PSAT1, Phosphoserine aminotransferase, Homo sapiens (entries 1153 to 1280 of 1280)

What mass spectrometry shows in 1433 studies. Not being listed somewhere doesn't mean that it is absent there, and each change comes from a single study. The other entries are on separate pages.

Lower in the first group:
  day 10 of neuronal differentiation vs undifferentiated iPSCs [human KOLF2.1J iPSCs differentiated into neurons in culture]: 2.7x (n=5)
  day 14 of neuronal differentiation vs undifferentiated iPSCs [human KOLF2.1J iPSCs differentiated into neurons in culture]: 2.9x (n=5); this study has 2 more such comparisons
  day 3 vs day 0 of doxycycline-induced NGN3 differentiation [human NGN3-inducible iPSC-derived neurons (NGN3m line) differentiated in culture]: 2x (n=3)
  day 5 vs day 0 of doxycycline-induced NGN3 differentiation [human NGN3-inducible iPSC-derived neurons (NGN3m line) differentiated in culture]: 4.9x (n=3)
  day 5 vs day 3 of doxycycline-induced NGN3 differentiation [human NGN3-inducible iPSC-derived neurons (NGN3m line) differentiated in culture]: 2.5x (n=3)
  day 4 of differentiation vs day 0 iPSCs [human Ff-I01 iPSCs differentiated into hepatocyte-like cells in 2D culture]: 1.5x (n=2)
  day 7 of differentiation vs day 0 iPSCs [human Ff-I01 iPSCs differentiated into hepatocyte-like cells in 2D culture]: 5.5x (n=3)
  day 9 of differentiation vs day 0 iPSCs [human Ff-I01 iPSCs differentiated into hepatocyte-like cells in 2D culture]: 9.5x (n=3)
  day 11 of differentiation vs day 0 iPSCs [human Ff-I01 iPSCs differentiated into hepatocyte-like cells in 2D culture]: 19x (n=3); this study has 3 more such comparisons
  basal-out suspension culture vs Matrigel culture, both in differentiation medium for 6 days [human jejunal enteroids derived from adult stem cells]: 2.3x (n=4)
  apical-out suspension culture vs Matrigel culture, both in differentiation medium for 6 days [human jejunal enteroids derived from adult stem cells]: 1.9x (n=4)
  erdafitinib-resistant vs parental [human JMSU1 bladder cancer cells]: 1.5x (n=3)
  activation for 18 h vs unstimulated [human Jurkat T cells]: 1.6x (n=3)
  chronic BRAF-inhibitor resistant vs parental, both DMSO-treated [human K029A melanoma cells]: 1.3x (n=3)
  chromophobe renal cell carcinoma tumour vs adjacent healthy kidney tissue [adjacent non-tumour kidney tissue from patients with chromophobe renal cell carcinoma]: 60x (n=10)
  hepatocellular carcinoma tumor vs adjacent non-tumor tissue [liver tissue from patients with hepatocellular carcinoma]: 4.5x (n=124)
  hepatocellular carcinoma tumor vs matched adjacent non-tumor tissue [liver tissue of hepatocellular carcinoma patients]: 2.2x (n=8)
  lymphocyte-rich hepatocellular carcinoma vs adjacent normal tissue [formalin-fixed paraffin-embedded liver tissue from patients with hepatocellular carcinoma]: 2.9x (n=13)
  hepatocellular carcinoma tumor vs adjacent non-tumorous liver [immune cell-depleted cell pellets (tumor, hepatocyte and stromal cells) from liver tissue of patients with hepatocellular carcinoma]: 3x (n=29)
  severe alcohol-related hepatitis vs healthy liver [RIPA-soluble protein fraction of human liver tissue]: 5.9x (n=11)
  alcohol-related cirrhosis vs healthy liver [RIPA-soluble protein fraction of human liver tissue]: 2.4x (n=11)
  severe alcohol-related hepatitis vs alcohol-related cirrhosis [RIPA-soluble protein fraction of human liver tissue]: 2.4x (n=12)
  10 nM R1881 vs ethanol vehicle [human LNCaP cells grown in charcoal-stripped serum medium]: 3x (n=3)
  day 15 of differentiation vs day 0, wild type [human LUHMES cells differentiated towards neurons in culture]: 2.9x (n=3)
  TGF-β1 (10 days) vs untreated [human MCF10A cells]: 2.2x (n=2)
  palbociclib (7 days) vs DMSO, in serum-containing medium [human MDA-MB-231 breast cancer cells]: 1.5x (n=2)
  radioresistant vs parental (radiosensitive) [human MDA-MB-231 triple-negative breast cancer cells]: 3.2x (n=3)
  doxycycline-induced EWSR1-FLI1 knockdown vs untreated [human MHH-ES-1 Ewing sarcoma cells with doxycycline-inducible EWSR1-FLI1 shRNA]: 1.6x (n=3)
  0.5 µM decitabine vs untreated [human MOLM-13 acute myeloid leukemia cells]: 1.5x (n=4)
  crenolanib plus HPI-1 combination vs DMSO control [human MOLM-14 acute myeloid leukemia cells]: 1.4x (n=3)
  neural progenitor cells vs pluripotent stem cells [neural progenitor cells differentiated from human induced pluripotent stem cells vs human induced pluripotent stem cells]: 3.1x (n=6)
  CREB knockdown vs control [human neuroblastoma cells]: 1.8x (n=3)
  acinar cell carcinoma vs normal [formalin-fixed paraffin-embedded pancreas tissue from people]: 4.9x (n=9)
  pancreatoblastoma vs normal [formalin-fixed paraffin-embedded pancreas tissue from people]: 10x (n=9)
  pancreatic ductal adenocarcinoma vs normal [formalin-fixed paraffin-embedded pancreas tissue from people]: 87x (n=9)
  500 nM brequinar (24 h) vs DMSO [human PaTu-8988T pancreatic cancer cells]: 1.4x (n=3)
  5 uM brequinar (24 h) vs DMSO [human PaTu-8988T pancreatic cancer cells]: 1.4x (n=3)
  PC3 prostate cancer cells vs benign RWPE-1 cells, both in MEM [human PC3 prostate cancer cells vs human RWPE-1 benign prostate epithelial cells]: 1.6x (n=3)
  late-stage vs early-stage model [bioprinted 3D vascularized placenta barrier tissue models made from primary human trophoblasts and stroma cells]: 2.1x (n=3)
  JNJ-64619178 plus indisulam (96 h) vs DMSO [human PSN1 pancreatic cancer cells]: 1.8x (n=8)
  48 h after enzymatic dissociation vs undissociated monolayer [human induced pluripotent stem cell-derived retinal pigment epithelium monolayers]: 1.4x (n=3)
  palbociclib 6 days vs 2 days [human RPE1 cells arrested in G1 with palbociclib]: 1.3x (n=3)
  retinoic acid (7 days) vs vehicle [human SH-SY5Y neuroblastoma cells]: 2.3x (n=3)
  differentiated vs undifferentiated, wild type [human SH-SY5Y neuroblastoma cells]: 2.1x (n=3)
  retinoic acid in 10% FBS for 6 days vs undifferentiated [human SH-SY5Y neuroblastoma cells]: 2.6x (n=3)
  retinoic acid then retinoic acid plus TPA in 10% FBS for 6 days vs undifferentiated [human SH-SY5Y neuroblastoma cells]: 2.3x (n=3)
  retinoic acid in 3% FBS for 6 days vs undifferentiated [human SH-SY5Y neuroblastoma cells]: 2.2x (n=3)
  retinoic acid then retinoic acid plus TPA in 3% FBS for 6 days vs undifferentiated [human SH-SY5Y neuroblastoma cells]: 2.2x (n=3)
  7 days after wounding vs 1 day after wounding [full-thickness skin biopsies from leg wounds of healthy older adults]: 1.4x (n=14)
  ELX/TEZ/IVA treatment vs baseline before treatment [sputum of people with cystic fibrosis]: 1.7x (n=23)
  FB23-2 (8 µM, 24 h) vs DMSO [patient-derived SU-DIPGXIII diffuse midline glioma cells]: 1.6x (n=3)
  oxaliplatin vs untreated, both with scramble siRNA [human SW620 colorectal cancer cells]: 2.3x (n=3)
  oxaliplatin vs untreated, both with OGT knockdown [human SW620 colorectal cancer cells]: 1.9x (n=3)
  day 60 vs day 40 [intact dorsal forebrain-enriched telencephalic organoids grown from human H9 embryonic stem cells]: 1.6x (n=3)
  PMA-differentiated M0 macrophages vs undifferentiated THP-1 monocytes [PMA-differentiated human THP-1 macrophages vs human THP-1 cells]: 2.5x (n=3)
  2% DMSO vs N2B27 medium without DMSO [human naive pluripotent stem cells differentiated in 2D culture toward trophectoderm]: 1.9x
  prostratin vs untreated [human U1 promonocytic cells latently infected with HIV-1]: 1.5x (n=3)
  DON plus prostratin vs untreated [human U1 promonocytic cells latently infected with HIV-1]: 1.3x (n=3)
  TNF plus Smac mimetic plus IDN-6556 (7 h) vs untreated [culture supernatant of human U937 cells]: 2x (n=4)
  IDN-6556 added to TNF plus Smac mimetic (7 h) [culture supernatant of human U937 cells]: 1.9x (n=4)
  TBXT-inhibiting DARPin D4 vs control DARPin E3_5, both with non-targeting sgRNA [human UM-Chor1 chordoma cells expressing Cas9]: 1.8x (n=3)
  reconditioning with whole blood vs decellularized [tissue-engineered human veins]: 1.7x (n=15)
  TA shRNA knockdown vs no knockdown, both with doxycycline for 9 days [human WaGa Merkel cell carcinoma cells]: 2.8x (n=3)
  TA shRNA knockdown vs wild type (10 days) [human WaGa Merkel cell carcinoma cells]: 2.1x (n=3)
  GRASP55 knockout vs wild type [secreted proteins in culture medium of human WI-26 fibroblasts]: 1.5x (n=4)

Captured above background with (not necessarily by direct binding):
  FLAG-AK2 pull-down vs empty vector pull-down, both SDA crosslinked in cells [anti-FLAG pull-downs from human 293 cells transfected with FLAG-AK2 vs anti-FLAG pull-downs from human 293 cells transfected with empty vector]: 2.6x (n=3)
  RAF1 catalytic domain-TurboID vs GFP-TurboID, both serum starved for 20 h [streptavidin pull-downs of biotinylated proteins from human cells with doxycycline-inducible TurboID fusions]: 2.2x (n=3)
  PP1alpha pull-down vs GFP alone [Strep-Tactin pull-downs from human HEK293 Flp-In T-REx cells stably expressing Strep-HA tagged bait proteins]: quantified only in PP1alpha bait (n=3)
  10 µM P4:30 probe vs DMSO without probe [streptavidin pull-downs of probe-labeled proteins from HEK293 cell lysate]: 2.6x (n=4, technical repeats)
  alkyne probe ABP816 pull-down vs DMSO [streptavidin pull-downs of probe-labelled HEK293 cell lysate]: quantified only in Probe ABP816 (n=3)
  HA-miniTurboID-DPP9 S730A pull-down vs cells without bait, both with thapsigargin [streptavidin pull-downs of biotinylated proteins from human HEK293 DPP9 knockout Flp-In T-REx cells]: quantified only in mTB-DPP9 S730A bait (n=2)
  chromatosome (unmodified H1.2) pull-down vs empty beads [streptavidin-bead pull-downs from human HEK293T cell lysate]: quantified only in chromatosome unmodified (n=3)
  3D spheres enriched for cancer stem cells vs adherent 2D culture [primary high-grade serous ovarian cancer cells derived from patient ascites and cultured ex vivo]: 2.2x (n=10)

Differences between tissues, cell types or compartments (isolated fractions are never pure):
  embryonal carcinoma cells vs foreskin fibroblasts [Homo sapiens]: 14x higher (n=3)
  late vs early endosomes, infected without amphotericin B [Homo sapiens A549 cells]: 1.7x higher (n=3)
  primary adipocytes vs stromal vascular fraction [Homo sapiens]: 8x higher (n=7)
  P1 subpopulation vs unfractionated bulk sEVs [Homo sapiens cardiac progenitor cells extracellular vesicles]: 1.9x higher (n=4)
  P3 subpopulation vs unfractionated bulk sEVs [Homo sapiens cardiac progenitor cells extracellular vesicles]: 2.1x higher (n=4)
  nucleus vs cytosol, resting cells [Homo sapiens CD4+ T cells]: 5x lower (n=3)
  membrane/organelle fraction vs cytosol, resting cells [Homo sapiens CD4+ T cells]: 3.5x lower (n=3)
  isolated cerebral vessels vs bulk cortical tissue [cortical brain tissue of healthy adult humans]: 23x lower (n=4)
  DCX-YFP high vs DCX-YFP negative cells, time point 1 [FACS-sorted cells from human cerebral organoids carrying a DCX-YFP reporter]: 2.5x lower (n=3)
  cortical plate vs ventricular zone [microdissected layers of human developing neocortex]: 10x lower (n=4, technical repeats)
  nucleus vs cytoplasm in mock-infected cells [Homo sapiens cultured cells]: 8.2x lower (n=4)
  exomeres vs extracellular vesicle pellet, 2D culture [conditioned medium of human DiFi colorectal cancer cells]: quantified only in Exomere 2D (n=3)
  supermeres vs extracellular vesicle pellet, 2D culture [conditioned medium of human DiFi colorectal cancer cells]: quantified only in Supermere 2D (n=3)
  embryonic stem cells vs foreskin fibroblasts [Homo sapiens]: 10x higher (n=3)
  FOXJ1-positive vs FOXJ1-negative epithelium [laser-microdissected epithelial cells from human fallopian tube lesions and high-grade serous carcinoma]: 2.9x lower (n=25)
  fibroblasts vs embryonic stem cells [Homo sapiens]: 10x lower (n=3)
  fibroblasts vs iPSCs [Homo sapiens]: 1.5x lower (n=3)
  foreskin fibroblasts vs H9 embryonic stem cells [Homo sapiens]: 1.9x lower (n=3)
  foreskin fibroblasts vs HS980 embryonic stem cells [Homo sapiens]: 2x lower (n=3)
  nuclear vs cytoplasmic fraction, mock-infected [Homo sapiens foreskin fibroblasts]: 4.9x lower (n=3)
  yellow vs red HAVOC partition [FFPE IDH-wild-type glioblastoma tissue sections]: 2.8x higher (n=3)
  nuclear fraction vs cytoplasmic fraction [Homo sapiens HEK293F cells]: 8.6x lower (n=4)
  microsomes vs cell lysate [human HEK293T cells expressing cleavable epitope-tagged SEC61b]: 1.8x lower (n=3)
  HepG2 cells vs PH5CH hepatocytes [Homo sapiens]: 7.6x higher (n=3)
  HLE cells vs PH5CH hepatocytes [Homo sapiens]: 1.9x higher (n=3)
  HT-29 cells vs iPSCs [Homo sapiens]: 3.2x lower (n=3)
  Huh-7 Lunet hepatoma cells vs HEK293 cells [Homo sapiens]: 1.8x higher (n=4)
  HUVECs vs iPSCs [Homo sapiens]: 14x lower (n=3)
  hiPS cells vs HEK293 cells, both carrying inducible KRAB-dCas9 [Homo sapiens]: 3.4x higher (n=3)
  neurites vs somata, wild-type ZNF804A [Homo sapiens iPSC-derived cortical neurons]: 2.1x higher (n=5)
  CD44-negative GLAST-negative oligodendrocyte-like cells vs CD44-positive GLAST-positive astrocyte-like cells [sorted cells of the IDH1-mutant astrocytoma-derived line LGG275 after growth factor withdrawal]: 4.6x lower (n=3)
  liver sinusoidal endothelial cells vs hepatocytes [Homo sapiens]: 9.5x lower (n=3)
  low-density vs normal-density neutrophils, both from G-CSF-treated donors [Homo sapiens]: 4x higher (n=6)
  MCF-7 vs HEK293 cells [Homo sapiens]: 11x lower (n=3)
  nucleus vs whole cell input [human neural stem cells]: 3.5x lower (n=4)
  nucleus vs cytosol [human neural stem cells]: 4.4x lower (n=4)
  hSYN1::dTomato+ neurons vs SOX2::EGFP+ progenitors at day 40 [Homo sapiens]: 3.3x lower (n=3)
  hSYN1::dTomato+ neurons vs SOX2::EGFP+ progenitors at day 60 [Homo sapiens]: 2.2x lower (n=3)
  hSYN1::dTomato+ neurons vs SOX2::EGFP+ progenitors at day 90 [Homo sapiens]: 2.3x lower (n=3)
  hSYN1::dTomato+ neurons vs SOX2::EGFP+ progenitors at day 120 [Homo sapiens]: 1.8x lower (n=3)
  islets vs exocrine tissue, non-pregnant [Homo sapiens]: 6.4x lower (n=6)
  large EVs vs small EVs, both from non-demented controls [Homo sapiens prefrontal cortex]: 7.3x higher (n=3, technical repeats)
  RKO cells vs iPSCs [Homo sapiens]: 4.4x lower (n=3)
  SCC-25 cells vs HSC-6 cells [Homo sapiens]: 2.8x lower (n=3)
  large extracellular vesicles vs cell lysate [human SW480 colorectal cancer cells]: 1.6x higher (n=3)
  small membrane-bound remnants vs cell lysate [human SW620 colorectal cancer cells]: 1.5x lower (n=3)
  fibroblast-like synoviocytes vs mesenchymal stromal cells [Homo sapiens]: 6.5x lower (n=5)
  whole adipose tissue vs stromal vascular fraction [Homo sapiens]: 5.3x higher (n=7)
  purified myelin vs white matter homogenate [Homo sapiens white matter]: 7.2x lower (n=2)
  white matter vs cortex in control brain [laser-microdissected formalin-fixed post-mortem human brain tissue]: 2.6x higher (n=3)

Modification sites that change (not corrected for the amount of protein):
  K116 acetylation (Q9Y617): KANSL2 knockout vs wild type [human JJN3 multiple myeloma cells]: 1.3x lower (n=4)
  K323 acetylation (Q9Y617): HDAC3 knockout with catalytically inactive HDAC3 vs wild type [human HAP1 cells]: 1.7x higher (n=3)
  K362 acetylation (Q9Y617): HDAC3 knockout with catalytically inactive HDAC3 vs wild type [human HAP1 cells]: 1.4x lower (n=3)
  S344 phosphorylation (Q9Y617): 10% serum (10 min) vs untreated [human BT-474 cells]: 3.1x lower (n=4)
  S43 phosphorylation (Q9Y617): kinase-dead DYRK1A(K188R)-SFB vs wild-type DYRK1A-SFB overexpression [human RPE-1 retinal pigment epithelial cells]: 1.4x lower (n=4)